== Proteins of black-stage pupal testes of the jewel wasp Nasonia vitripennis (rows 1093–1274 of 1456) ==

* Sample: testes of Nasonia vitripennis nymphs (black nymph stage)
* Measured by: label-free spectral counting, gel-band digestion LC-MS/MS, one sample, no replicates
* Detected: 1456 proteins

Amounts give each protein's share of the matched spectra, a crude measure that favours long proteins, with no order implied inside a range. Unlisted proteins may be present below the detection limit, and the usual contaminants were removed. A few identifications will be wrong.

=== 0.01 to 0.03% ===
id	protein_name
100113490	Dipeptidase
100113560	Heterochromatin protein 1
100113652	Asparagine synthetase [glutamine-hydrolyzing]
100113839	WD repeat-containing protein 61
100113907	Prefoldin subunit 2
100114027	Small ribosomal subunit protein eS28
100114041	MHD domain-containing protein
100114043	Eukaryotic translation initiation factor 3 subunit G
100114128	Cytochrome b-c1 complex subunit Rieske, mitochondrial
100114382	Methylthioribose-1-phosphate isomerase
100114521	Ubiquitin-like domain-containing CTD phosphatase 1
100114563	Developmentally-regulated GTP-binding protein 1
100114672	S-methyl-5'-thioadenosine phosphorylase
100114789	Ubiquitin-like protein NEDD8
100114857	HMG box domain-containing protein
100115084	Eukaryotic translation initiation factor 6
100115223	Uncharacterized protein
100115260	N-acetylneuraminate lyase
100115704	GrpE protein homolog
100115766	Protein arginine N-methyltransferase
100115781	NADH dehydrogenase [ubiquinone] 1 beta subcomplex subunit 10
100115867	Caspase-1
100115918	Isopropylmalate dehydrogenase-like domain-containing protein
100115924	Zinc finger protein ZPR1
100116401	Hydroxymethylglutaryl-CoA synthase
100117170	small monomeric GTPase
100117571	Prefoldin subunit 3
100118050	Large ribosomal subunit protein uL2
100118122	Phosphatidylinositol transfer protein N-terminal domain-containing protein
100118196	Galectin
100118205	Large ribosomal subunit protein eL24
100118362	Uncharacterized protein
100118714	Chitin-binding type-4 domain-containing protein
100118860	Aldose 1-epimerase
100119012	L-type lectin-like domain-containing protein
100119072	Ribosomal protein L37
100119128	Ankyrin repeat and FYVE domain-containing protein 1
100119207	Uncharacterized protein
100119538	Protein ROP
100119798	Up-regulated during skeletal muscle growth protein 5
100119832	Uncharacterized protein
100119843	Enoyl-[acyl-carrier-protein] reductase, mitochondrial
100119909	Cilia- and flagella-associated protein 45
100119918	Electron transfer flavoprotein-ubiquinone oxidoreductase
100120123	Delta-1-pyrroline-5-carboxylate synthase
100120263	GCS light chain
100120396	Carboxylic ester hydrolase
100120480	diphthine methyl ester synthase
100120574	Sodium/potassium-transporting ATPase subunit beta-2
100120819	Vacuolar protein sorting-associated protein 35
100120879	Serine/threonine-protein phosphatase
100120907	CRAL-TRIO domain-containing protein
100120971	SHSP domain-containing protein
100120982	Eukaryotic translation initiation factor 2 subunit 2
100121034	Dihydropyrimidine dehydrogenase
100121482	Cytosolic purine 5'-nucleotidase
100121647	ClpX-type ZB domain-containing protein
100121752	Ketoreductase domain-containing protein
100121842	Tetratricopeptide SHNi-TPR domain-containing protein
100121885	Signal transducer and activator of transcription
100122262	Phosphatidylinositol-3-phosphatase SAC1
100122272	Large ribosomal subunit protein uL30
100122338	Hsp70 binding protein
100122465	long-chain-fatty-acid--CoA ligase
100122492	NADH dehydrogenase [ubiquinone] flavoprotein 1, mitochondrial
100122507	40S ribosomal protein S24
100122713	Eukaryotic translation initiation factor 3 subunit J
100122819	Thymidylate synthase
100122886	Large ribosomal subunit protein uL15
100122978	Importin N-terminal domain-containing protein
100123206	Cold shock domain-containing protein E1
100123260	2-hydroxyacyl-CoA lyase
100123521	Alpha-aminoadipic semialdehyde synthase, mitochondrial
100123526	Ubiquitin carboxyl-terminal hydrolase
100123550	Enkurin domain-containing protein
100123746	DZF domain-containing protein
100124015	Mitochondrial import receptor subunit TOM40 homolog 1
100677915	chymotrypsin
100678103	Luciferin 4-monooxygenase
100680304	Gag-like protein
100680543	C-type lectin domain-containing protein
103315334	Large ribosomal subunit protein eL18
103316962	Neurochondrin-like protein
A0A7M6UDE0	Actin-related protein 2/3 complex subunit 4
A0A7M6UF77	Tetratricopeptide repeat protein 37
A0A7M6UM25	Replication protein A C-terminal domain-containing protein
A0A7M6UNT9	Succinate dehydrogenase [ubiquinone] iron-sulfur subunit, mitochondrial
A0A7M6URA9	Density-regulated protein
A0A7M6UV42	Protein sleepless
A0A7M6UVH5	glutathione transferase
A0A7M6W5K6	Uncharacterized protein
A0A7M6W8J7	Uncharacterized protein
A0A7M7G105	Vitellogenin domain-containing protein
A0A7M7G294	Acyl-coenzyme A oxidase
A0A7M7G2A7	Transmembrane protein 214-A
A0A7M7G4Q0	Elongin-B
A0A7M7G549	Anamorsin homolog
A0A7M7G5L9	SHSP domain-containing protein
A0A7M7G6T7	Signal recognition particle subunit SRP72
A0A7M7G7R7	Sulfatase N-terminal domain-containing protein
A0A7M7G8W5	40S ribosomal protein S26
A0A7M7G9N8	Chitin-binding type-2 domain-containing protein
A0A7M7GA16	Uncharacterized protein
A0A7M7GC50	SHSP domain-containing protein
A0A7M7GCQ7	Prostaglandin E synthase 2
A0A7M7GE03	Mesencephalic astrocyte-derived neurotrophic factor homolog
A0A7M7GF21	Vitellogenin domain-containing protein
A0A7M7GFH1	Geranylgeranyl transferase type-2 subunit alpha
A0A7M7GG87	UV excision repair protein RAD23
A0A7M7GL85	Mitochondrial import inner membrane translocase subunit TIM44
A0A7M7H5V6	Sarcosine dehydrogenase
A0A7M7H643	Glucosidase 2 subunit beta
A0A7M7H6W5	Disks large-associated protein 4
A0A7M7H713	Acyl-coenzyme A oxidase
A0A7M7H7V1	TOG domain-containing protein
A0A7M7H7W3	Brahma
A0A7M7H941	chymotrypsin
A0A7M7HBP6	Uncharacterized protein
A0A7M7HC60	GRIP domain-containing protein
A0A7M7HCU7	Acetyl-CoA carboxylase
A0A7M7HCV5	K Homology domain-containing protein
A0A7M7HD23	Methyltransferase NSUN7
A0A7M7HE15	Uncharacterized protein
A0A7M7HE30	EF-hand domain-containing protein
A0A7M7HHF5	Parathion hydrolase-related protein
A0A7M7IRM1	Spermatogenesis-associated protein 20-like TRX domain-containing protein
A0A7M7IS29	FAS1 domain-containing protein
A0A7M7ISC7	Sortilin-related receptor
A0A7M7IV26	Intersectin-1
A0A7M7IX55	Uncharacterized protein
A0A7M7IY01	RRM domain-containing protein
A0A7M7IZZ5	Dynein intermediate chain 2, ciliary
A0A7M7J231	Signal transducing adapter molecule 1
A0A7M7LJH2	GOLD domain-containing protein
A0A7M7LMU8	Thioredoxin domain-containing protein
A0A7M7LNP3	CFA20 domain-containing protein
A0A7M7LSC7	Dynamin-like GTPase OPA1, mitochondrial
A0A7M7M2U5	Uncharacterized protein
A0A7M7PWV4	Uncharacterized protein
A0A7M7PY20	Myosin heavy chain, muscle
A0A7M7PZ05	Basement membrane-specific heparan sulfate proteoglycan core protein
A0A7M7PZS1	eIF-4F 25 kDa subunit
A0A7M7Q3B6	Icarapin-like protein
A0A7M7QAT9	Leucine-rich repeat-containing protein 59
A0A7M7QD09	Acyl-CoA dehydrogenase family member 9, mitochondrial
A0A7M7QE80	Uncharacterized protein
A0A7M7QF19	Large ribosomal subunit protein eL33
A0A7M7QFV1	Tropomyosin
A0A7M7QG11	BRISC complex subunit FAM175B helical domain-containing protein
A0A7M7QH56	Histone acetyltransferase type B catalytic subunit
A0A7M7QIE1	Choline/carnitine acyltransferase domain-containing protein
A0A7M7QIN3	Dynactin subunit 1
A0A7M7QIP1	Protein Skeletor
A0A7M7QJP0	Charged multivesicular body protein 7
A0A7M7QMG5	Peptidyl-prolyl cis-trans isomerase E
A0A7M7QNE1	Transport and Golgi organization protein 1
A0A7M7QNV4	Fasciclin-3
A0A7M7QR42	Tyrosine-protein phosphatase non-receptor type 9
A0A7M7QRZ9	Venom acid phosphatase Acph-1
A0A7M7QS00	Centrosomin N-terminal motif 1 domain-containing protein
A0A7M7QT43	RRM domain-containing protein
A0A7M7QUH4	J domain-containing protein
A0A7M7QUS3	Phosphoglycolate phosphatase
A0A7M7QV19	ENTH domain-containing protein
A0A7M7QVJ1	folate gamma-glutamyl hydrolase
A0A7M7QW33	LIM zinc-binding domain-containing protein
A0A7M7QW74	DDHD domain-containing protein
A0A7M7QWC7	Sidoreflexin
A0A7M7QWL2	ABC-type glutathione-S-conjugate transporter
A0A7M7QWL5	Large ribosomal subunit protein eL6
A0A7M7QZZ2	(3R)-3-hydroxyacyl-CoA dehydrogenase
A0A7M7R521	Adenylate kinase 7
A0A7M7T655	Chromatin-remodeling complex ATPase chain Iswi
A0A7M7T6V2	Acyl-coenzyme A oxidase
A0A7M7T7P7	PX domain-containing protein
A0A7M7T9N1	Dynein axonemal light chain 1
A0A7M7TAC2	NADPH-dependent diflavin oxidoreductase 1
A0A7M7TAT6	UBR-type domain-containing protein
A0A7M7TC29	60S ribosomal protein L36
A0A7M7TC31	ER membrane protein complex subunit 1

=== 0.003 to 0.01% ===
id	protein
A0A7M7GKX6	N-terminal methionine N(alpha)-acetyltransferase NatE
A0A7M7HEA2	mannose-1-phosphate guanylyltransferase